Title: Escherichia coli parC (DNA topoisomerase 4 subunit A) [P0AFI2]

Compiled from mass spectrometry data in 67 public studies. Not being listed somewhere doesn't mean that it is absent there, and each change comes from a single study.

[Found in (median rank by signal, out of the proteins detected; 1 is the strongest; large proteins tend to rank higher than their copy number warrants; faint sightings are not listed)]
cultured cells (Escherichia coli with Escherichia virus T7) [#320 of 2700 (1 study)]
cultured cells (Escherichia coli with Piromyces finnis) [#600 of 1600 (1 study)]
cultured cells [#660 of 1800 (58 studies, middle half 540 to 800)]
cultured cells (Escherichia coli with Escherichia phage hildybeyeler) [#880 of 2400 (1 study)]
cultured cells (Escherichia coli with Eggerthella lenta) [#750 of 1300 (1 study)]
biofilm [#980 of 2100 (2 studies, 880 to 1100)]
SNU-C5 cells (Homo sapiens with Escherichia coli) [#6200 of 9100 (1 study)]

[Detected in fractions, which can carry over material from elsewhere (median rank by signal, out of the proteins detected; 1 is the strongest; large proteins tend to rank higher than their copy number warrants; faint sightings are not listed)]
cultured cells, membrane vesicles, gradient fraction 2 [#41 of 760 (1 study)]
cultured cells, ribosomes [#100 of 660 (1 study)]
cultured cells, membrane vesicles, gradient fraction 3 [#230 of 1600 (1 study)]
cultured cells, membrane vesicles, gradient fraction 11 [#260 of 1900 (1 study)]
cultured cells, membrane vesicles, gradient fraction 10 [#200 of 1100 (1 study)]
cultured cells, membrane vesicles [#250 of 1500 (1 study)]
cultured cells, membrane vesicles, gradient fraction 8 [#320 of 2000 (1 study)]
cultured cells, membranes [#360 of 2000 (1 study)]
cultured cells, membrane vesicles, gradient fraction 7 [#370 of 2000 (1 study)]
cultured cells, inclusion bodies [#330 of 1100 (1 study)]
cultured cells, insoluble fraction [#320 of 1100 (1 study)]
cultured cells, membrane vesicles, gradient fraction 6 [#450 of 2000 (1 study)]
cultured cells, membrane vesicles, gradient fraction 5 [#520 of 2000 (1 study)]
cultured cells, membrane vesicles, gradient fraction 4 [#520 of 2000 (1 study)]

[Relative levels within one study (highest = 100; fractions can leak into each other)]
fractions of cultured cells: membrane vesicles, gradient fraction 2 100, membrane vesicles, gradient fraction 3 38, membrane vesicles, gradient fraction 11 31, membrane vesicles 30, down to membrane vesicles, gradient fraction 5 17

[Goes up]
90 min outgrowth vs stationary phase (0 min), in Escherichia coli K-12 cells growing in LB: 3.1-fold (n=2)
nitroxoline-resistant mutant M7 vs wild type, in Escherichia coli ATCC 25922 grown to early stationary phase in Mueller-Hinton broth: 1.9-fold (n=4)
nitroxoline-resistant mutant M10 vs wild type, in Escherichia coli ATCC 25922 grown to early stationary phase in Mueller-Hinton broth: 2.2-fold (n=4)
evolved K4Me1 vs K4e parental strain, during mevalonate production, in engineered formatotrophic Escherichia coli K4 strains carrying the mevalonate pathway plasmid: 3.3-fold (n=4)
evolved K4Me2 vs K4e parental strain, during mevalonate production, in engineered formatotrophic Escherichia coli K4 strains carrying the mevalonate pathway plasmid: 3.5-fold (n=4)
evolved K4Me2 vs K4e parental strain, in engineered formatotrophic Escherichia coli K4 strains: 1.8-fold (n=3)
EPEC-0 infection (2 h) vs uninfected, in human SNU-C5 colorectal cancer cells: 2.5-fold (n=2)
EPEC-1 infection (2 h) vs uninfected, in human SNU-C5 colorectal cancer cells: 10-fold (n=2)
EPEC-2 infection (2 h) vs uninfected, in human SNU-C5 colorectal cancer cells: 8.4-fold (n=2)
EPEC-1 TirAA infection (2 h) vs uninfected, in human SNU-C5 colorectal cancer cells: 12-fold (n=2)

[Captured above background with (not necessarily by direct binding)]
phosphohistidine analog probe pull-down vs methyl control probe pull-down, in photoaffinity probe streptavidin pull-downs from Escherichia coli K-12 lysate: 4.7-fold (n=3)